# LOC100780473, NAD(+) diphosphatase in Glycine max [I1KDB2]

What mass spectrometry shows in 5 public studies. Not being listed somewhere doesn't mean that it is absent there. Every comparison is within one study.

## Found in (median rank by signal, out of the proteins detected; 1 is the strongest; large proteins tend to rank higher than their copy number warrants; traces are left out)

- seed	no. 720 of 3500 (1 study)
- alternative protein food	no. 1100 of 4300 (1 study)
- tofu	no. 650 of 1300 (1 study)
- miso (microbial community with Glycine max)	no. 770 of 1200 (1 study)
- leaf	no. 2300 of 7200 (1 study)
- root	no. 3000 of 5500 (1 study)